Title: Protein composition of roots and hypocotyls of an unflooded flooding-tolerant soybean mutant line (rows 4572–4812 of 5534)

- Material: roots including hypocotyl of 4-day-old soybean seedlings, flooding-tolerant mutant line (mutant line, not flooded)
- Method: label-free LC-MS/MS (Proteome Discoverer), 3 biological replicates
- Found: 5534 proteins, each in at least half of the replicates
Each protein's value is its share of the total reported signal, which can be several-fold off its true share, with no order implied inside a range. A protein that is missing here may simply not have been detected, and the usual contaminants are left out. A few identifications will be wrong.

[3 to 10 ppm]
gene name,protein name
A0A024FRL5,Glycosyltransferase
C6SVA7,Glucosamine 6-phosphate N-acetyltransferase
C6SWI7,UBC core domain-containing protein
C6SX10,Mitochondrial fission 1 protein
C6T274,"1,2-dihydroxy-3-keto-5-methylthiopentene dioxygenase"
C6T4G2,"Succinate dehydrogenase assembly factor 2, mitochondrial"
C6T4T6,Thioredoxin domain-containing protein
C6T721,Aldose 1-epimerase
C6T7J2,Vesicle-associated membrane protein 714
C6T7L8,Transmembrane protein
C6T7X3,Mitogen-activated protein kinase
C6T987,CMP-sialic acid transporter 3
C6TAT4,Tudor domain-containing protein
C6TB75,Procollagen-proline 4-dioxygenase
C6TBH9,Phosphatase
C6TD25,Reticulon-like protein
C6TIW0,Fructose-bisphosphate aldolase
C6TL70,Peroxidase
C6TLJ4,Shikimate kinase
C6TNT8,UDP-glucose 4-epimerase
cas,Extracellular Ca2+ sensing receptor
DGK7,diacylglycerol kinase
eIF4E1,Eukaryotic translation initiation factor 4E-1
ERS1,Ethylene receptor
GLYMA_02G054800,5-proFAR isomerase
GLYMA_02G242700,Leucine-rich repeat-containing N-terminal plant-type domain-containing protein
GLYMA_02G310900,SSD domain-containing protein
GLYMA_02G311300,EF-hand domain-containing protein
GLYMA_05G123500,Protein kinase domain-containing protein
GLYMA_05G133100,HECT-type E3 ubiquitin transferase
GLYMA_05G184100,Ribosomal_L6e_N domain-containing protein
GLYMA_05G219800,Trehalase
GLYMA_05G222900,AMP_N domain-containing protein
GLYMA_06G141300,NAB domain-containing protein
GLYMA_07G042000,Nuclear pore complex protein
GLYMA_07G043600,SHSP domain-containing protein
GLYMA_08G022300,Endoglucanase
GLYMA_08G104200,REF/SRPP-like protein
GLYMA_08G112500,DUF538 family protein
GLYMA_09G184500,NADH dehydrogenase [ubiquinone] 1 beta subcomplex subunit 10-B
GLYMA_09G206500,RBR-type E3 ubiquitin transferase
GLYMA_10G046100,Pectate lyase
GLYMA_10G102900,Arginyl-tRNA synthetase
GLYMA_10G169600,F-box domain-containing protein
GLYMA_11G016200,Cytochrome P450 97B2
GLYMA_11G153800,Annexin
GLYMA_11G221800,SEC7 domain-containing protein
GLYMA_12G013100,SHSP domain-containing protein
GLYMA_13G064600,DUF7906 domain-containing protein
GLYMA_14G211300,Usp domain-containing protein
GLYMA_15G192800,Uncharacterized protein
GLYMA_15G209000,Large ribosomal subunit protein uL13c
GLYMA_15G243300,11-oxo-beta-amyrin 30-oxidase
GLYMA_17G045100,Component of oligomeric Golgi complex 3
GLYMA_17G064600,4-coumarate:coenzyme A ligase
GLYMA_17G111100,AAI domain-containing protein
GLYMA_17G242000,non-specific serine/threonine protein kinase
GLYMA_18G201300,SGNH_hydro domain-containing protein
GLYMA_19G122900,RRM domain-containing protein
GLYMA_20G192200,Malate dehydrogenase
Gm4CL-3,4-coumarate:CoA ligase isoenzyme 3
GSTU26,Glutathione S-transferase GST 7
GSTU27,Tau class glutathione S-transferase
IQD14,DUF4005 domain-containing protein
LOC100037476,"Starch synthase, chloroplastic/amyloplastic"
LOC100137078,Uncharacterized protein
LOC100170727,L-ascorbate peroxidase
LOC100170753,Peroxisomal 3-hydroxyacyl-CoA dehydrogenase-like protein
LOC100305453,Dhs1
LOC100305623,PUA domain-containing protein
LOC100305730,TCTP domain-containing protein
LOC100306322,Histone H2A
LOC100306673,TRAF-type domain-containing protein
LOC100499757,40S ribosomal protein S7
LOC100499781,40S ribosomal protein S15
LOC100527657,Uncharacterized protein
LOC100527792,Armadillo repeat-containing protein 6
LOC100775521,L-ascorbate oxidase
LOC100776104,Subtilisin-like protease SBT2.6
LOC100776835,SUI1 domain-containing protein
LOC100777329,Mitochondrial 28S ribosomal protein S34
LOC100777531,PX domain-containing protein
LOC100777738,Dilute domain-containing protein
LOC100777825,tRNA (guanine(26)-N(2))-dimethyltransferase
LOC100777899,HECT-type E3 ubiquitin transferase
LOC100778142,Tim44 domain-containing protein
LOC100778244,Biotin carboxyl carrier protein of acetyl-CoA carboxylase
LOC100778824,Methyltransferase
LOC100778840,Uncharacterized protein
LOC100779706,RNA helicase
LOC100779950,Uncharacterized protein
LOC100780069,Serine carboxypeptidase-like 19
LOC100780585,PKS_ER domain-containing protein
LOC100781421,Phospholipid-transporting ATPase
LOC100781480,GYF_2 domain-containing protein
LOC100781806,UDP-glucose 4-epimerase
LOC100782093,FAD-binding PCMH-type domain-containing protein
LOC100782808,RRM domain-containing protein
LOC100783318,Alcohol dehydrogenase 1
LOC100783415,CCR4-NOT transcription complex subunit 3
LOC100783494,tRNA-dihydrouridine(47) synthase
LOC100783594,Branched-chain-amino-acid aminotransferase
LOC100784141,Sec3-PIP2_bind domain-containing protein
LOC100784286,CNNM transmembrane domain-containing protein
LOC100785066,Actin-related protein 4
LOC100785569,non-specific serine/threonine protein kinase
LOC100785741,Nuclear pore complex protein Nup85
LOC100785768,Calcium-transporting ATPase
LOC100786241,Phospholipase D
LOC100786658,Xanthoxin dehydrogenase
LOC100786788,eRF1_1 domain-containing protein
LOC100786800,FAD-binding PCMH-type domain-containing protein
LOC100786833,mRNA-decapping enzyme-like protein
LOC100786931,Protein kinase domain-containing protein
LOC100786997,Phosphoinositide phospholipase C
LOC100787098,3-isopropylmalate dehydratase
LOC100787154,Cysteine proteinase
LOC100787940,Carboxypeptidase
LOC100787983,Glutamyl-tRNA synthetase
LOC100788150,Vesicle-fusing ATPase
LOC100788577,3'-5' exonuclease domain-containing protein
LOC100788744,Uncharacterized protein
LOC100789613,Uncharacterized protein
LOC100789793,WD_REPEATS_REGION domain-containing protein
LOC100790030,Glabrous enhancer-binding protein-like DBD domain-containing protein
LOC100790280,RRM domain-containing protein
LOC100790366,EF-hand domain-containing protein
LOC100790369,Cell division cycle 5-like protein
LOC100790490,Serine/threonine-protein phosphatase
LOC100790934,Phytanoyl-CoA dioxygenase
LOC100791121,Beta-glucosidase
LOC100791303,ATP-dependent Clp protease proteolytic subunit
LOC100791450,HECT domain-containing protein
LOC100791970,THO1-MOS11 C-terminal domain-containing protein
LOC100792107,PABS domain-containing protein
LOC100792549,HTH La-type RNA-binding domain-containing protein
LOC100792811,Fucosyltransferase
LOC100793231,Glutamate dehydrogenase
LOC100793234,TPR_REGION domain-containing protein
LOC100793496,"Histidinol dehydrogenase, chloroplastic"
LOC100793565,Protein kinase domain-containing protein
LOC100793600,Uncharacterized protein
LOC100793831,AMP deaminase
LOC100794097,RRM domain-containing protein
LOC100794184,Uncharacterized protein
LOC100795235,V-type proton ATPase subunit E
LOC100795532,FGGY carbohydrate kinase domain-containing protein
LOC100795577,Serine decarboxylase
LOC100795899,Uncharacterized protein
LOC100796721,"Endo-1,3(4)-beta-glucanase"
LOC100796862,Uncharacterized protein
LOC100797117,TPT domain-containing protein
LOC100797553,AB hydrolase-1 domain-containing protein
LOC100797586,RING-type domain-containing protein
LOC100797930,S5A_REDUCTASE domain-containing protein
LOC100798134,Glucose-6-phosphate isomerase
LOC100798286,BAG domain-containing protein
LOC100798346,Dynamin GTPase
LOC100798721,ABC transporter domain-containing protein
LOC100799026,60S ribosomal export protein NMD3
LOC100799043,65-kDa microtubule-associated protein 6
LOC100799271,Uncharacterized protein
LOC100799668,TOG domain-containing protein
LOC100800422,Non-specific serine/threonine protein kinase
LOC100800826,5'-nucleotidase
LOC100800861,RNA helicase
LOC100800982,Branchpoint-bridging protein
LOC100801094,Endosulphine
LOC100801285,Gnk2-homologous domain-containing protein
LOC100801754,Tyrosinase copper-binding domain-containing protein
LOC100801952,Protein kinase domain-containing protein
LOC100802768,Protein kinase domain-containing protein
LOC100803941,Uncharacterized protein
LOC100804648,Alba domain-containing protein
LOC100804711,Vacuolar protein sorting-associated protein 41 homolog
LOC100804743,AAA domain-containing protein
LOC100804847,Subtilisin-like protease
LOC100805403,Methyltransferase
LOC100806355,PUA domain-containing protein
LOC100806401,START domain-containing protein
LOC100806613,VOC domain-containing protein
LOC100806800,Fe2OG dioxygenase domain-containing protein
LOC100806848,Dolichyl-diphosphooligosaccharide--protein glycosyltransferase 48 kDa subunit
LOC100807107,AIG1-type G domain-containing protein
LOC100807223,C2 NT-type domain-containing protein
LOC100807600,VID27 domain-containing protein
LOC100807616,O-fucosyltransferase family protein
LOC100807900,Protein geranylgeranyltransferase type II
LOC100808044,Flap endonuclease 1
LOC100808482,Sucrose synthase
LOC100808791,Glucose-1-phosphate adenylyltransferase
LOC100809242,Heme-binding protein 2-like
LOC100809322,Large ribosomal subunit protein uL1c
LOC100809394,UDP-glucose 4-epimerase
LOC100809547,"Arginine biosynthesis bifunctional protein ArgJ, chloroplastic"
LOC100809691,Protein ATEB1 homolog 2
LOC100809783,Aminotran_1_2 domain-containing protein
LOC100810001,Dymeclin
LOC100810061,TraB family protein
LOC100810495,Uncharacterized protein
LOC100810568,(1->3)-beta-glucan endohydrolase
LOC100810931,AIG1-type G domain-containing protein
LOC100811003,"Heat shock 70 kDa protein, mitochondrial"
LOC100811130,S-adenosylmethionine transporter
LOC100811589,Eukaryotic translation initiation factor 2A
LOC100811661,Chorein_N domain-containing protein
LOC100811898,FAD-binding PCMH-type domain-containing protein
LOC100811948,Ubiquitin-like domain-containing protein
LOC100812165,G3BP-like protein
LOC100813188,GYF domain-containing protein
LOC100813426,HTH La-type RNA-binding domain-containing protein
LOC100814030,Thioredoxin domain-containing protein
LOC100814261,Subtilisin-like protease
LOC100814325,Thioredoxin domain-containing protein
LOC100814531,Purple acid phosphatase
LOC100814903,NB-ARC domain-containing protein
LOC100814952,Glyco_transf_20 domain-containing protein
LOC100815107,Importin N-terminal domain-containing protein
LOC100816083,Hydrolase_4 domain-containing protein
LOC100816352,Uncharacterized protein
LOC100816696,Amine oxidase domain-containing protein
LOC100817228,ATP citrate synthase
LOC100817238,"1,4-alpha-D-glucan glucanohydrolase"
LOC100817281,OPA3-like protein
LOC100817671,DUF5311 domain-containing protein
LOC100818012,Ubiquitin receptor RAD23
LOC100818481,Histidine kinase
LOC100819424,Histone deacetylation protein Rxt3
LOC100819513,Glutamine amidotransferase type-2 domain-containing protein
LOC100819691,Lipase_GDSL domain-containing protein
LOC100819698,Peptidase A1 domain-containing protein
LOC100819760,Ubiquitin-like modifier-activating enzyme 5
LOC100819969,Protein kinase domain-containing protein
LOC100820344,RRM domain-containing protein
LOC100820620,Peroxidase
LOC106794093,Lipoxygenase
LOC106795489,BED-type domain-containing protein
LOC732543,Gamma-tocopherol methyltransferase
MMP2,ZnMc domain-containing protein
PHYA2,Phytochrome A-2
WBb225L1.16,WBb225L1.16 protein